# Human U251 glioblastoma cells after 3 days of continuous temozolomide versus untreated cells (rows 1–226 of 452)

U251 glioblastoma cells were grown in continuous temozolomide for three days and compared with cells from the same culture before treatment. Temozolomide is an alkylating agent whose O6-methylguanine lesions lead, through futile mismatch-repair cycles, to DNA damage and cell-cycle arrest. This is the early phase of a model in which a resistant population emerges within about three weeks.

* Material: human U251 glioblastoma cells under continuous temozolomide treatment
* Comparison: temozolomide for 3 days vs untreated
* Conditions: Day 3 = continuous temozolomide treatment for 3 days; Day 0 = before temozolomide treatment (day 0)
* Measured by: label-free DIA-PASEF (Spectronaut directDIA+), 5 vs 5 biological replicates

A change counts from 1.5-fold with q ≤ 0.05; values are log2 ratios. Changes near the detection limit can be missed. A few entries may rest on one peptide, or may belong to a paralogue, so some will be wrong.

Of 7883 proteins compared, 257 were higher and 195 lower in “Day 3” than in “Day 0”.

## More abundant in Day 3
gene	name	log2 fold change	same direction in
PHLDA2	Pleckstrin homology-like domain family A member 2	+2.5	5/5
SH3PXD2A	SH3 and PX domain-containing protein 2A	+2.1	5/5
TBC1D30	TBC1 domain family member 30	+2.1	4/4
RETREG1	Reticulophagy regulator 1	+1.9	5/5
ZNF268	Zinc finger protein 268	+1.8	3/3
CARMIL2	Capping protein, Arp2/3 and myosin-I linker protein 2	+1.8	5/5
CRABP2	Cellular retinoic acid-binding protein 2	+1.7	5/5
E2F8	Transcription factor E2F8	+1.6	5/5
SFN	14-3-3 protein sigma	+1.6	5/5
CORO2A	Coronin-2A	+1.6	5/5
SCNM1	Sodium channel modifier 1	+1.5	5/5
RP9	Retinitis pigmentosa 9 protein	+1.5	5/5
LPL	Lipoprotein lipase	+1.5	5/5
TROAP	Tastin	+1.5	5/5
CDKN1A	Cyclin-dependent kinase inhibitor 1	+1.5	5/5
PLEKHA4	Pleckstrin homology domain-containing family A member 4	+1.4	5/5
RRM2	Ribonucleoside-diphosphate reductase subunit M2	+1.4	5/5
ECM1	Extracellular matrix protein 1	+1.4	5/5
CDCA5	Sororin	+1.4	5/5
RNF170	E3 ubiquitin-protein ligase RNF170	+1.4	5/5
PALM	Paralemmin-1	+1.4	5/5
TP73	Tumor protein p73	+1.3	5/5
CKAP2	Cytoskeleton-associated protein 2	+1.3	5/5
RAD54L	DNA repair and recombination protein RAD54-like	+1.3	5/5
TMOD1	Tropomodulin-1	+1.3	5/5
BCL2L11	Bcl-2-like protein 11	+1.3	5/5
GTSE1	G2 and S phase-expressed protein 1	+1.3	5/5
HLA-B	HLA class I histocompatibility antigen, B alpha chain	+1.2	5/5
GMNN	Geminin	+1.2	5/5
ABHD5	1-acylglycerol-3-phosphate O-acyltransferase ABHD5	+1.2	5/5
UBA7	Ubiquitin-like modifier-activating enzyme 7	+1.2	5/5
JUN	Transcription factor Jun	+1.2	5/5
JUNB	Transcription factor JunB	+1.2	5/5
SGO1	Shugoshin 1	+1.2	5/5
CDR2L	Cerebellar degeneration-related protein 2-like	+1.2	5/5
CPE	Carboxypeptidase E	+1.2	5/5
NAB2	NGFI-A-binding protein 2	+1.2	5/5
DCLK1	Serine/threonine-protein kinase DCLK1	+1.2	5/5
VTI1A	Vesicle transport through interaction with t-SNAREs homolog 1A	+1.2	5/5
TMBIM1	Protein lifeguard 3	+1.2	5/5
CLMN	Calmin	+1.2	5/5
SLITRK6	SLIT and NTRK-like protein 6	+1.2	5/5
DESI1	Desumoylating isopeptidase 1	+1.2	4/5
GGACT	Gamma-glutamylaminecyclotransferase	+1.2	5/5
HMGA2	High mobility group protein HMGI-C	+1.2	2/2
BARD1	BRCA1-associated RING domain protein 1	+1.1	5/5
ITGB3	Integrin beta-3	+1.1	5/5
MYBL2	Myb-related protein B	+1.1	5/5
RNF11	RING finger protein 11	+1.1	5/5
SMTN	Smoothelin	+1.1	5/5
TK1	Thymidine kinase, cytosolic	+1.1	5/5
SPRY4	Protein sprouty homolog 4	+1.1	5/5
ROM1	Rod outer segment membrane protein 1	+1.1	5/5
JUP	Junction plakoglobin	+1.1	5/5
FAM83G	Protein FAM83G	+1.1	5/5
HINT2	Adenosine 5'-monophosphoramidase HINT2	+1.1	5/5
STIL	SCL-interrupting locus protein	+1.1	5/5
SEPTIN3	Neuronal-specific septin-3	+1.1	5/5
PTTG1	Securin	+1.0	5/5
OCLN	Occludin	+1.0	5/5
PLAU	Urokinase-type plasminogen activator	+1.0	5/5
ESPL1	Separin	+1.0	5/5
PGPEP1	Pyroglutamyl-peptidase 1	+1.0	5/5
SESN2	Sestrin-2	+1.0	5/5
CCHCR1	Coiled-coil alpha-helical rod protein 1	+1.0	5/5
FCGRT	IgG receptor FcRn large subunit p51	+1.0	5/5
ZWINT	Outer kinetochore KNL1 complex subunit ZWINT	+1.0	5/5
ALDH1L2	Mitochondrial 10-formyltetrahydrofolate dehydrogenase	+1.0	5/5
TRIM41	E3 ubiquitin-protein ligase TRIM41	+1.0	5/5
PCDH1	Protocadherin-1	+1.0	4/4
CLGN	Calmegin	+1.0	5/5
ITPRIP	Inositol 1,4,5-trisphosphate receptor-interacting protein	+0.9	5/5
IFI30	Gamma-interferon-inducible lysosomal thiol reductase	+0.9	5/5
RASA4B/RASA4	Ras GTPase-activating protein 4B	+0.9	5/5
RASSF7	Ras association domain-containing protein 7	+0.9	5/5
KLF10	Krueppel-like factor 10	+0.9	5/5
LRP1	Prolow-density lipoprotein receptor-related protein 1	+0.9	5/5
AMOTL1	Angiomotin-like protein 1	+0.9	5/5
NOVA2	RNA-binding protein Nova-2	+0.9	5/5
BRSK2	Serine/threonine-protein kinase BRSK2	+0.9	5/5
ATP2B3	Plasma membrane calcium-transporting ATPase 3	+0.9	3/3
TACC3	Transforming acidic coiled-coil-containing protein 3	+0.9	5/5
TP53	Cellular tumor antigen p53	+0.9	5/5
USP11	Ubiquitin carboxyl-terminal hydrolase 11	+0.9	5/5
ABCA7	Phospholipid-transporting ATPase ABCA7	+0.9	5/5
ARPIN	Arpin	+0.9	5/5
NEBL	Nebulette	+0.9	5/5
NIBAN1	Protein Niban 1	+0.9	5/5
RAB3B	Ras-related protein Rab-3B	+0.9	5/5
MCAM	Cell surface glycoprotein MUC18	+0.9	5/5
OTUD5	OTU domain-containing protein 5	+0.9	5/5
RHBDD3	Rhomboid domain-containing protein 3	+0.9	5/5
BDH2	Dehydrogenase/reductase SDR family member 6	+0.9	5/5
MMP14	Matrix metalloproteinase-14	+0.9	5/5
ACSF2	Medium-chain acyl-CoA ligase ACSF2, mitochondrial	+0.9	5/5
PIK3AP1	Phosphoinositide 3-kinase adapter protein 1	+0.9	5/5
HGF	Hepatocyte growth factor	+0.9	3/3
BLVRB	Flavin reductase (NADPH)	+0.8	5/5
RABGAP1L	Rab GTPase-activating protein 1-like	+0.8	5/5
DHRS7B	Dehydrogenase/reductase SDR family member 7B	+0.8	5/5
TPX2	Targeting protein for Xklp2	+0.8	5/5
SLC35G2	Solute carrier family 35 member G2	+0.8	5/5
GSN	Gelsolin	+0.8	5/5
EVL	Ena/VASP-like protein	+0.8	5/5
IRF9	Interferon regulatory factor 9	+0.8	4/5
MRM2	rRNA methyltransferase 2, mitochondrial	+0.8	5/5
FHL3	Four and a half LIM domains protein 3	+0.8	5/5
WARS1	Tryptophan--tRNA ligase, cytoplasmic	+0.8	5/5
NDRG2	Protein NDRG2	+0.8	5/5
CACNB3	Voltage-dependent L-type calcium channel subunit beta-3	+0.8	5/5
RBPMS2	RNA-binding protein with multiple splicing 2	+0.8	5/5
IGFBP7	Insulin-like growth factor-binding protein 7	+0.8	5/5
SLC27A3	Long-chain fatty acid transport protein 3	+0.8	5/5

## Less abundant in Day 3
gene	name	log2 fold change	same direction in
SCD	Stearoyl-CoA desaturase	-2.1	5/5
FDFT1	Squalene synthase	-2.0	5/5
FADS2	Acyl-CoA 6-desaturase	-2.0	5/5
SLC11A2	Natural resistance-associated macrophage protein 2	-1.9	5/5
LSM3	U6 snRNA-associated Sm-like protein LSm3	-1.8	5/5
STC1	Stanniocalcin-1	-1.6	2/2
HMGCS1	Hydroxymethylglutaryl-CoA synthase, cytoplasmic	-1.6	5/5
PDCD4	Programmed cell death protein 4	-1.5	5/5
THAP11	THAP domain-containing protein 11	-1.4	5/5
SSNA1	Microtubule nucleation factor SSNA1	-1.4	5/5
CXCL14	C-X-C motif chemokine 14	-1.4	5/5
LMO4	LIM domain transcription factor LMO4	-1.4	5/5
UMAD1	UBAP1-MVB12-associated (UMA)-domain containing protein 1	-1.4	4/4
ZFAND5	AN1-type zinc finger protein 5	-1.3	5/5
ENC1	Ectoderm-neural cortex protein 1	-1.3	5/5
RAB5B	Ras-related protein Rab-5B	-1.3	5/5
UNC5C	Netrin receptor UNC5C	-1.3	3/3
APCDD1	Protein APCDD1	-1.3	5/5
MMADHC	Cobalamin trafficking protein CblD	-1.2	4/4
POMP	Proteasome maturation protein	-1.2	5/5
TMEM100	Transmembrane protein 100	-1.2	5/5
KLHL5	Kelch-like protein 5	-1.2	4/4
RBL2	Retinoblastoma-like protein 2	-1.2	5/5
SPP1	Osteopontin	-1.2	5/5
PIGN	GPI ethanolamine phosphate transferase 1	-1.2	5/5
PTPRZ1	Receptor-type tyrosine-protein phosphatase zeta	-1.2	5/5
DALRD3	DALR anticodon-binding domain-containing protein 3	-1.1	5/5
METTL2A	tRNA N(3)-cytidine methyltransferase METTL2A	-1.1	4/5
SOX9	Transcription factor SOX-9	-1.1	5/5
TGFB2	Transforming growth factor beta-2 proprotein	-1.1	5/5
SALL1	Sal-like protein 1	-1.1	5/5
HEY1	Hairy/enhancer-of-split related with YRPW motif protein 1	-1.1	5/5
FAR1	Fatty acyl-CoA reductase 1	-1.1	5/5
DIMT1	Dimethyladenosine transferase	-1.1	5/5
ESCO2	N-acetyltransferase ESCO2	-1.1	5/5
CXXC5	CXXC-type zinc finger protein 5	-1.1	3/3
CDKN1B	Cyclin-dependent kinase inhibitor 1B	-1.0	5/5
MEX3C	RNA-binding E3 ubiquitin-protein ligase MEX3C	-1.0	5/5
TDG	G/T mismatch-specific thymine DNA glycosylase	-1.0	5/5
SLC2A12	Solute carrier family 2, facilitated glucose transporter member 12	-1.0	5/5
RUNX2	Runt-related transcription factor 2	-1.0	5/5
SAPCD2	Suppressor APC domain-containing protein 2	-1.0	5/5
LDLR	Low-density lipoprotein receptor	-1.0	5/5
PTN	Pleiotrophin	-1.0	5/5
SREBF1	Sterol regulatory element-binding protein 1	-1.0	5/5
MFSD2A	Sodium-dependent lysophosphatidylcholine symporter 1	-1.0	2/2
RGS20	Regulator of G-protein signaling 20	-1.0	5/5
IGFBP2	Insulin-like growth factor-binding protein 2	-1.0	5/5
GJA1	Gap junction alpha-1 protein	-1.0	5/5
FBXW11	F-box/WD repeat-containing protein 11	-1.0	5/5
METTL5	rRNA N(6)-adenosine-methyltransferase METTL5	-1.0	5/5
BTBD2	BTB/POZ domain-containing protein 2	-1.0	5/5
TIMM8B	Mitochondrial import inner membrane translocase subunit Tim8 B	-1.0	5/5
NTHL1	Endonuclease III-like protein 1	-1.0	5/5
ZFP36L1	mRNA decay activator protein ZFP36L1	-1.0	5/5
FREM2	FRAS1-related extracellular matrix protein 2	-0.9	5/5
FANCD2	Fanconi anemia group D2 protein	-0.9	5/5
IFNGR1	Interferon gamma receptor 1	-0.9	5/5
KLHL9	Kelch-like protein 9	-0.9	5/5
ZNF770	Zinc finger protein 770	-0.9	3/3
TTC3	E3 ubiquitin-protein ligase TTC3	-0.9	3/3
SCARB1	Scavenger receptor class B member 1	-0.9	5/5
THAP4	Peroxynitrite isomerase THAP4	-0.9	5/5
IER3IP1	Immediate early response 3-interacting protein 1	-0.9	5/5
RPGRIP1L	Protein fantom	-0.9	3/3
KDM3A	Lysine-specific demethylase 3A	-0.9	5/5
GPM6A	Neuronal membrane glycoprotein M6-a	-0.9	5/5
ELOVL1	Very long chain fatty acid elongase 1	-0.9	5/5
ALG3	Dol-P-Man:Man(5)GlcNAc(2)-PP-Dol alpha-1,3-mannosyltransferase	-0.9	5/5
CRYZL1	Quinone oxidoreductase-like protein 1	-0.9	5/5
RNF145	RING finger protein 145	-0.9	5/5
SERF2	Small EDRK-rich factor 2	-0.9	5/5
ZFAND6	AN1-type zinc finger protein 6	-0.9	5/5
ENTPD6	Ectonucleoside triphosphate diphosphohydrolase 6	-0.9	5/5
JMJD4	2-oxoglutarate and iron-dependent oxygenase JMJD4	-0.9	5/5
WDR41	WD repeat-containing protein 41	-0.9	5/5
MSMO1	Methylsterol monooxygenase 1	-0.9	5/5
KLHL13	Kelch-like protein 13	-0.9	5/5
SLC5A3	Sodium/myo-inositol cotransporter	-0.8	5/5
PHLDA1	Pleckstrin homology-like domain family A member 1	-0.8	5/5
ZNF22	Zinc finger protein 22	-0.8	5/5
DOCK10	Dedicator of cytokinesis protein 10	-0.8	5/5
FANCE	Fanconi anemia group E protein	-0.8	5/5
EEF2K	Eukaryotic elongation factor 2 kinase	-0.8	5/5
TMA7	Translation machinery-associated protein 7	-0.8	5/5
TMEM106B	Transmembrane protein 106B	-0.8	5/5
RLF	Zinc finger protein Rlf	-0.8	5/5
BACE2	Beta-secretase 2	-0.8	5/5
BOC	Brother of CDO	-0.8	3/3
CHST7	Carbohydrate sulfotransferase 7	-0.8	4/4
CD320	CD320 antigen	-0.8	5/5
AMFR	E3 ubiquitin-protein ligase AMFR	-0.8	5/5
KNSTRN	Small kinetochore-associated protein	-0.8	5/5
LIN9	Protein lin-9 homolog	-0.8	3/3
KCTD9	BTB/POZ domain-containing protein KCTD9	-0.8	5/5
KCTD3	BTB/POZ domain-containing protein KCTD3	-0.8	5/5
LRRC41	Leucine-rich repeat-containing protein 41	-0.8	5/5
LRIG1	Leucine-rich repeats and immunoglobulin-like domains protein 1	-0.8	5/5
KCTD17	BTB/POZ domain-containing protein KCTD17	-0.8	5/5
FBXW5	F-box/WD repeat-containing protein 5	-0.8	5/5
CRYBG1	Beta/gamma crystallin domain-containing protein 1	-0.8	5/5
MPG	DNA-3-methyladenine glycosylase	-0.7	5/5
PTGES3	Prostaglandin E synthase 3	-0.7	5/5
RNF10	E3 ubiquitin-protein ligase RNF10	-0.7	3/3
PAM	Peptidyl-glycine alpha-amidating monooxygenase	-0.7	5/5
RNF14	E3 ubiquitin-protein ligase RNF14	-0.7	5/5
MIS18A	Protein Mis18-alpha	-0.7	5/5
KANSL1	KAT8 regulatory NSL complex subunit 1	-0.7	5/5
FEM1A	Protein fem-1 homolog A	-0.7	5/5
SQLE	Squalene monooxygenase	-0.7	5/5
PCMTD1	Protein-L-isoaspartate O-methyltransferase domain-containing protein 1	-0.7	5/5
TINAGL1	Tubulointerstitial nephritis antigen-like	-0.7	5/5
TDP1	Tyrosyl-DNA phosphodiesterase 1	-0.7	5/5

The cyclin-dependent kinase inhibitor p21 (CDKN1A) rises, as do several S-phase and replication-stress proteins, including RRM2, E2F8, geminin and sororin. These changes fit a damage-induced arrest. Proteins of lipid desaturation and sterol synthesis, namely stearoyl-CoA desaturase, FADS2, squalene synthase and HMGCS1, fall about 3.1- to 4.4-fold.